# Sporulation protein (SCO3766) in Streptomyces coelicolor

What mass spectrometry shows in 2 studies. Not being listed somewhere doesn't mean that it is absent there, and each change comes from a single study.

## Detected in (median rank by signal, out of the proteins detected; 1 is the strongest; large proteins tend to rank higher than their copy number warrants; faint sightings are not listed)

cultured cells | rank 1200 of 1900 (1 study)

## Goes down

65 h vs 33 h after inoculation (after vs before phosphate depletion) [mycelium of Streptomyces coelicolor M1152 from batch fermentations]: 1.6x (n=3)
atrA overexpression vs empty vector, both in scbA deletion strain, 27 h [Streptomyces coelicolor A3(2) scbA deletion strains grown on solid 79NG medium]: 1.6x (n=3)